Title: Pbld Phenazine biosynthesis-like domain-containing protein, Rattus norvegicus [Q68G31]

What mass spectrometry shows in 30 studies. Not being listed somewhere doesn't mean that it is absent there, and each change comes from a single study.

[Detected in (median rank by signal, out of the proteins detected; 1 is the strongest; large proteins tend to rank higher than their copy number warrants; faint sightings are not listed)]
* INS-1E cells: rank 290 of 6300 (2 studies, 260 to 330)
* INS-1 cells: rank 290 of 5000 (1 study)
* INS-1 832/13 cells: rank 330 of 3200 (1 study)
* kidney: rank 380 of 4000 (6 studies, 220 to 510)
* kidney tubules: rank 520 of 5900 (1 study)
* liver: rank 440 of 3000 (14 studies, middle half 380 to 570)
* urine: rank 420 of 1900 (1 study)
* primary hepatocytes: rank 530 of 2200 (1 study)
* glomerulus: rank 970 of 6200 (1 study)
* spinal cord: rank 2000 of 6200 (3 studies, 1100 to 2800)
* trigeminal ganglion: rank 3100 of 4800 (1 study)

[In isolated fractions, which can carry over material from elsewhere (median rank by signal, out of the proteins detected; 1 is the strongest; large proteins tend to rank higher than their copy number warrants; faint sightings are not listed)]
* INS-1E cells, cytoplasm: rank 120 of 6800 (1 study)
* outer renal cortex, depleted of abundant proteins: rank 280 of 1500 (1 study)
* juxtamedullary renal cortex, depleted of abundant proteins: rank 350 of 1500 (1 study)
* liver, microsomes: rank 1400 of 5400 (1 study)
* INS-1E cells, membranes: rank 2700 of 9300 (1 study)

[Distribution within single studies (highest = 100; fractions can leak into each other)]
* liver 100, kidney 83, lung 3, spleen 2, down to brain 2
* kidney 100, lung 4, testis 3
* fractions of INS-1E cells: cytoplasm 100, whole 37, membranes 2, nucleus 1

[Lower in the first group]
* colonic epithelial cells isolated from male Wistar Munich rats; bile acid diet (1% w/w, 10 days) vs control diet: 1.6× (n=5)
* hippocampus of 8.5-month-old male rats; NHE6 knockout vs wild type: 2.2× (n=7)
* liver of adult female Wistar rats; pregnancy (day 18 of gestation) vs non-pregnant: 1.5× (n=7)

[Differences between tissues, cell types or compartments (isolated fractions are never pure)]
* Rattus norvegicus; brain vs liver: quantified only in liver (n=3)
* Rattus norvegicus INS-1E cells; cytoplasm vs total lysate: 2× higher (n=3)
* Rattus norvegicus INS-1E cells; membrane fraction vs total lysate: 21× lower (n=3)
* Rattus norvegicus INS-1E cells; nucleus vs total lysate: 36× lower (n=3)
* Rattus norvegicus; kidney vs lung: 27× higher (n=8, technical repeats)
* Rattus norvegicus; tubules vs glomeruli, after ex vivo perifusion: 3.2× higher (n=3)
* Rattus norvegicus; liver vs brain: 54× higher (n=8, technical repeats)
* Rattus norvegicus; lung vs kidney: 30× lower (n=4)
* Rattus norvegicus; testis vs liver, both fresh frozen: 22× lower (n=4)
* Rattus norvegicus; testis vs kidney: 37× lower (n=4)
* Rattus norvegicus; testis vs liver: quantified only in liver (n=3)